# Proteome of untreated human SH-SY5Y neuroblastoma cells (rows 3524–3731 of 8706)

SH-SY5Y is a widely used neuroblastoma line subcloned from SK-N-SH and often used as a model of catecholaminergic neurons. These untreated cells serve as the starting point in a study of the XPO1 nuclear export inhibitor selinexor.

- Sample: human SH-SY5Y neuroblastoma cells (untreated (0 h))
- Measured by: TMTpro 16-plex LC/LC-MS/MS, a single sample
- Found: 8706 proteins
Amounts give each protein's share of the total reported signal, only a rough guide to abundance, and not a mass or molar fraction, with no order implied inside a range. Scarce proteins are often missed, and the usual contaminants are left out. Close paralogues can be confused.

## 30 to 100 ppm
- AAGAB (Alpha- and gamma-adaptin-binding protein p34) [Q6PD74]
- ABCC4 (ATP-binding cassette sub-family C member 4) [O15439]
- ABHD14A-ACY1 (N-acyl-L-amino-acid amidohydrolase) [A0A1B0GW23]
- ACAD10 (Acyl-CoA dehydrogenase family member 10) [Q6JQN1]
- ACY1 (Aminoacylase-1) [Q03154]
- AMFR (E3 ubiquitin-protein ligase AMFR) [Q9UKV5]
- ANKLE2 (Ankyrin repeat and LEM domain-containing protein 2) [Q86XL3]
- ANLN (Anillin) [Q9NQW6]
- AP1S2 (AP-1 complex subunit sigma-2) [P56377]
- APAF1 (Apoptotic protease-activating factor 1) [O14727]
- ARHGEF11 (Rho guanine nucleotide exchange factor 11) [O15085]
- ARMCX2 (Armadillo repeat-containing X-linked protein 2) [Q7L311]
- ARPC1B (Actin-related protein 2/3 complex subunit 1B) [O15143]
- ATP8A1 (Phospholipid-transporting ATPase IA) [Q9Y2Q0]
- B4DIG8 (cDNA FLJ59535, highly similar to Homo sapiens CaM kinase-like vesicle-associated (CAMKV), mRNA)
- B7Z8W3 (cDNA FLJ53272, highly similar to Homo sapiens LIM domain 7 (LMO7), mRNA)
- BBS1 (BBSome complex member BBS1) [Q8NFJ9]
- BRIX1 (Ribosome biogenesis protein BRX1 homolog) [Q8TDN6]
- C15orf24 (ER membrane protein complex subunit 7) [A0A024R9K7]
- C19orf53 (Leydig cell tumor 10 kDa protein homolog) [Q9UNZ5]
- CALCOCO2 (Calcium-binding and coiled-coil domain-containing protein 2) [Q13137]
- CAMKV (CaM kinase-like vesicle-associated protein) [Q8NCB2]
- CAPN7 (Calpain-7) [Q9Y6W3]
- CARS2 (Probable cysteine--tRNA ligase, mitochondrial) [Q9HA77]
- CC2D1A (Coiled-coil and C2 domain-containing protein 1A) [Q6P1N0]
- CCDC22 (Coiled-coil domain-containing protein 22) [O60826]
- CCDC50 (Coiled-coil domain-containing protein 50) [Q8IVM0]
- CERS6 (Ceramide synthase 6) [Q6ZMG9]
- CHCHD6 (MICOS complex subunit MIC25) [Q9BRQ6]
- CHD1L (Chromodomain-helicase-DNA-binding protein 1-like) [Q86WJ1]
- CHN1 (N-chimaerin) [P15882]
- CHORDC1 (Cysteine and histidine-rich domain-containing protein 1) [Q9UHD1]
- CHPF (Chondroitin sulfate synthase 2) [Q8IZ52]
- CHTF18 (Chromosome transmission fidelity protein 18 homolog) [Q8WVB6]
- CLPB (Mitochondrial disaggregase) [Q9H078]
- COG8 (Conserved oligomeric Golgi complex subunit 8) [Q96MW5]
- COPE (Coatomer subunit epsilon) [O14579]
- COX7A2L (Cytochrome c oxidase subunit 7A2-like, mitochondrial) [O14548]
- CPOX (Oxygen-dependent coproporphyrinogen-III oxidase, mitochondrial) [P36551]
- CPPED1 (Serine/threonine-protein phosphatase CPPED1) [Q9BRF8]
- CTCF (Transcriptional repressor CTCF) [P49711]
- CTDP1 (RNA polymerase II subunit A C-terminal domain phosphatase) [Q9Y5B0]
- DCAF8 (DDB1- and CUL4-associated factor 8) [Q5TAQ9]
- DDX28 (Probable ATP-dependent RNA helicase DDX28) [Q9NUL7]
- DENND5A (DENN domain-containing protein 5A) [Q6IQ26]
- DFFA (DNA fragmentation factor subunit alpha) [O00273]
- DHX38 (Pre-mRNA-splicing factor ATP-dependent RNA helicase PRP16) [Q92620]
- DHX57 (Putative ATP-dependent RNA helicase DHX57) [Q6P158]
- DKFZp686H16220 (Uncharacterized protein DKFZp686H16220) [Q5HYL3]
- DMTN (Dematin) [Q08495]
- DMXL1 (DmX-like protein 1) [Q9Y485]
- DNTTIP1 (Deoxynucleotidyltransferase terminal-interacting protein 1) [Q9H147]
- DXO (Decapping and exoribonuclease protein) [O77932]
- E2F7 (Transcription factor E2F7) [Q96AV8]
- EDF1 (Endothelial differentiation-related factor 1) [O60869]
- EHD4 (EH domain-containing protein 4) [Q9H223]
- ELAC2 (Zinc phosphodiesterase ELAC protein 2) [Q9BQ52]
- EML5 (Echinoderm microtubule-associated protein-like 5) [Q05BV3]
- ERLEC1 (Endoplasmic reticulum lectin 1) [Q96DZ1]
- EXOSC6 (Exosome complex component MTR3) [Q5RKV6]
- EXTL2 (Exostosin-like 2) [Q9UBQ6]
- FAM3C (Protein FAM3C) [Q92520]
- FBXO22 (F-box only protein 22) [Q8NEZ5]
- FLII (Protein flightless-1 homolog) [Q13045]
- GALE (UDP-glucose 4-epimerase) [Q14376]
- GALNT7 (N-acetylgalactosaminyltransferase 7) [Q86SF2]
- GGA2 (ADP-ribosylation factor-binding protein GGA2) [Q9UJY4]
- GOLGA6L10 (Golgin subfamily A member 6-like protein 10) [A0A087X0T7]
- GTF2E2 (Transcription initiation factor IIE subunit beta) [P29084]
- GTPBP3 (5-taurinomethyluridine-[tRNA] synthase subunit GTPB3, mitochondrial) [Q969Y2]
- HAGH (Hydroxyacylglutathione hydrolase, mitochondrial) [Q16775]
- HCFC2 (Host cell factor 2) [Q9Y5Z7]
- HERC1 (Probable E3 ubiquitin-protein ligase HERC1) [Q15751]
- HERC2 (E3 ubiquitin-protein ligase HERC2) [O95714]
- HIBADH (3-hydroxyisobutyrate dehydrogenase, mitochondrial) [P31937]
- HPF1 (Histone PARylation factor 1) [Q9NWY4]
- HSD17B11 (Estradiol 17-beta-dehydrogenase 11) [Q8NBQ5]
- HSD17B12 (Very-long-chain 3-oxoacyl-CoA reductase) [Q53GQ0]
- IBA57 (Iron-sulfur cluster assembly factor IBA57, mitochondrial) [Q5T440]
- INTS10 (Integrator complex subunit 10) [Q9NVR2]
- IPO8 (Importin-8) [O15397]
- KAT14 (Cysteine-rich protein 2-binding protein) [Q9H8E8]
- KLC3 (Kinesin light chain 3) [Q6P597]
- KMT2B (Histone-lysine N-methyltransferase 2B) [Q9UMN6]
- KPNA1 (Importin subunit alpha-5) [P52294]
- KYAT3 (Kynurenine--oxoglutarate transaminase 3) [Q6YP21]
- LDB1 (LIM domain-binding protein 1) [Q86U70]
- LRCH3 (DISP complex protein LRCH3) [Q96II8]
- LRPAP1 (Alpha-2-macroglobulin receptor-associated protein) [P30533]
- LRRC58 (Leucine-rich repeat-containing protein 58) [Q96CX6]
- LRSAM1 (E3 ubiquitin-protein ligase LRSAM1) [Q6UWE0]
- MAGI2 (Membrane-associated guanylate kinase, WW and PDZ domain-containing protein 2) [Q86UL8]
- MAP2K3 (Dual specificity mitogen-activated protein kinase kinase 3) [P46734]
- MAPKAPK3 (MAP kinase-activated protein kinase 3) [Q16644]
- MBNL1 (Muscleblind-like protein 1) [Q9NR56]
- MED14 (Mediator of RNA polymerase II transcription subunit 14) [O60244]
- METTL13 (eEF1A lysine and N-terminal methyltransferase) [Q8N6R0]
- MGMT (Methylated-DNA--protein-cysteine methyltransferase) [P16455]
- MIDEAS (Mitotic deacetylase-associated SANT domain protein) [Q6PJG2]
- MOV10 (Helicase MOV-10) [Q9HCE1]
- MRPL23 (Large ribosomal subunit protein uL23m) [Q16540]
- MRPL28 (Large ribosomal subunit protein bL28m) [Q13084]
- MRPL34 (Large ribosomal subunit protein bL34m) [Q9BQ48]
- MRPL58 (Large ribosomal subunit protein mL62) [Q14197]
- MRPS18B (Small ribosomal subunit protein mS40) [Q9Y676]
- MSH3 (DNA mismatch repair protein Msh3) [P20585]
- MSRB2 (Methionine-R-sulfoxide reductase B2, mitochondrial) [Q9Y3D2]
- MYO15A (Unconventional myosin-XV) [Q9UKN7]
- MYO9B (Unconventional myosin-IXb) [Q13459]
- NDUFA10 (NADH dehydrogenase [ubiquinone] 1 alpha subcomplex subunit 10, mitochondrial) [O95299]
- NEO1 (Neogenin) [Q92859]
- NFU1 (NFU1 iron-sulfur cluster scaffold homolog, mitochondrial) [Q9UMS0]
- NHSL2 (NHS-like protein 2) [Q5HYW2]
- NKTR (NK-tumor recognition protein) [P30414]
- NLE1 (Notchless protein homolog 1) [Q9NVX2]
- NMD3 (60S ribosomal export protein NMD3) [Q96D46]
- NOA1 (Nitric oxide-associated protein 1) [Q8NC60]
- NOP10 (H/ACA ribonucleoprotein complex subunit 3) [Q9NPE3]
- NR2C2 (Nuclear receptor subfamily 2 group C member 2) [P49116]
- NRM (Nurim) [Q8IXM6]
- NSG2 (Neuronal vesicle trafficking-associated protein 2) [Q9Y328]
- NUCB2 (Nucleobindin-2) [P80303]
- OGFR (Opioid growth factor receptor) [Q9NZT2]
- PAK3 (Serine/threonine-protein kinase PAK 3) [O75914]
- PALLD (Palladin) [Q8WX93]
- PAM16 (Mitochondrial import inner membrane translocase subunit TIM16) [Q9Y3D7]
- PATL1 (Protein PAT1 homolog 1) [Q86TB9]
- PCSK1N (ProSAAS) [Q9UHG2]
- PCYOX1L (Prenylcysteine oxidase 1-like) [Q8NBM8]
- PDK1 ([Pyruvate dehydrogenase (acetyl-transferring)] kinase isozyme 1, mitochondrial) [Q15118]
- PELP1 (Proline-, glutamic acid- and leucine-rich protein 1) [Q8IZL8]
- PEPD (Xaa-Pro dipeptidase) [P12955]
- PEX14 (Peroxisomal membrane protein PEX14) [O75381]
- PGAP4 (GPI-N-acetylgalactosamine transferase PGAP4) [Q9BRR3]
- PGP (Glycerol-3-phosphate phosphatase) [A6NDG6]
- PIBF1 (Progesterone-induced-blocking factor 1) [Q8WXW3]
- PIH1D1 (PIH1 domain-containing protein 1) [Q9NWS0]
- PKN1 (Serine/threonine-protein kinase N1) [Q16512]
- PLS3 (Plastin-3) [P13797]
- PMVK (Phosphomevalonate kinase) [Q15126]
- POM121 (Nuclear envelope pore membrane protein POM 121) [Q96HA1]
- POM121C (Nuclear envelope pore membrane protein POM 121C) [A8CG34]
- PPP4R2 (Serine/threonine-protein phosphatase 4 regulatory subunit 2) [Q9NY27]
- PPP6R1 (Serine/threonine-protein phosphatase 6 regulatory subunit 1) [Q9UPN7]
- PSMF1 (Proteasome inhibitor PI31 subunit) [Q92530]
- RAB39A (Ras-related protein Rab-39A) [Q14964]
- RABEP1 (Rab GTPase-binding effector protein 1) [Q15276]
- RABEPK (Rab9 effector protein with kelch motifs) [Q7Z6M1]
- RALBP1 (RalA-binding protein 1) [Q15311]
- RANBP3 (Ran-binding protein 3) [Q9H6Z4]
- RB1 (Retinoblastoma-associated protein) [P06400]
- RBM19 (Probable RNA-binding protein 19) [Q9Y4C8]
- RDH13 (Retinol dehydrogenase 13) [Q8NBN7]
- REEP4 (Receptor expression-enhancing protein 4) [Q9H6H4]
- RIOK2 (Serine/threonine-protein kinase RIO2) [Q9BVS4]
- RRAGA (Ras-related GTP-binding protein A) [Q7L523]
- SAPCD2 (Suppressor APC domain-containing protein 2) [Q86UD0]
- SATB2 (DNA-binding protein SATB2) [Q9UPW6]
- SCAI (Protein SCAI) [Q8N9R8]
- SCYL1 (N-terminal kinase-like protein) [Q96KG9]
- SDHAF4 (Succinate dehydrogenase assembly factor 4, mitochondrial) [Q5VUM1]
- SETDB1 (Histone-lysine N-methyltransferase SETDB1) [Q15047]
- SEZ6L2 (Seizure related 6-like protein 2 isoform G) [X5D9C2]
- SHANK2 (SH3 and multiple ankyrin repeat domains protein 2) [Q9UPX8]
- SIR2 (Silent information regulator 2) [A7VJH3]
- SLC38A10 (Solute carrier family 38 member 10) [Q9HBR0]
- SLMAP (Sarcolemmal membrane-associated protein) [Q14BN4]
- SLU7 (Pre-mRNA-splicing factor SLU7) [O95391]
- SLX9 (Ribosome biogenesis protein SLX9 homolog) [Q9NSI2]
- SMG7 (Nonsense-mediated mRNA decay factor SMG7) [Q92540]
- SMYD3 (Histone-lysine N-methyltransferase SMYD3) [Q9H7B4]
- SORBS3 (Vinexin) [O60504]
- SPOUT1 (28S rRNA (uridine-N(3))-methyltransferase) [Q5T280]
- SRCIN1 (SRC kinase signaling inhibitor 1) [Q9C0H9]
- STX5 (Syntaxin-5) [Q13190]
- TACC2 (Transforming acidic coiled-coil-containing protein 2) [O95359]
- TAF9 (Transcription initiation factor TFIID subunit 9) [Q16594]
- TAMM41 (Phosphatidate cytidylyltransferase, mitochondrial) [Q96BW9]
- TAOK3 (Serine/threonine-protein kinase TAO3) [Q9H2K8]
- TBC1D4 (TBC1 domain family member 4) [O60343]
- TBCD (Tubulin-specific chaperone D) [Q9BTW9]
- TBK1 (Serine/threonine-protein kinase TBK1) [Q9UHD2]
- TEFM (Transcription elongation factor, mitochondrial) [Q96QE5]
- TENM2 (Teneurin-2) [Q9NT68]
- TGOLN2 (Trans-Golgi network integral membrane protein 2) [O43493]
- THAP12 (52 kDa repressor of the inhibitor of the protein kinase) [O43422]
- THEM6 (Protein THEM6) [Q8WUY1]
- TOMM22 (Mitochondrial import receptor subunit TOM22 homolog) [Q9NS69]
- TOMM7 (Mitochondrial import receptor subunit TOM7 homolog) [Q9P0U1]
- TRAPPC4 (Trafficking protein particle complex subunit 4) [Q9Y296]
- TRIAP1 (TP53-regulated inhibitor of apoptosis 1) [O43715]
- TRIM25 (E3 ubiquitin/ISG15 ligase TRIM25) [Q14258]
- TRIO (Triple functional domain protein) [O75962]
- TRIP12 (E3 ubiquitin-protein ligase TRIP12) [Q14669]
- TSC2 (Tuberin) [P49815]
- TSPOAP1 (Peripheral-type benzodiazepine receptor-associated protein 1) [O95153]
- TTC14 (Tetratricopeptide repeat protein 14) [Q96N46]
- TTI1 (TELO2-interacting protein 1 homolog) [O43156]
- TXNDC17 (Thioredoxin domain-containing protein 17) [Q9BRA2]
- UNC5C (Netrin receptor UNC5C) [O95185]
- VAMP4 (Vesicle-associated membrane protein 4) [O75379]
- WWP2 (NEDD4-like E3 ubiquitin-protein ligase WWP2) [O00308]
- XXYLT1 (Xyloside xylosyltransferase 1) [Q8NBI6]
- YIPF4 (Protein YIPF4) [Q9BSR8]
- ZC2HC1A (Zinc finger C2HC domain-containing protein 1A) [Q96GY0]
- ZNF618 (Zinc finger protein 618) [Q5T7W0]
- ZSCAN18 (Zinc finger and SCAN domain-containing protein 18) [Q8TBC5]
- ZZEF1 (Zinc finger ZZ-type and EF-hand domain-containing protein 1) [O43149]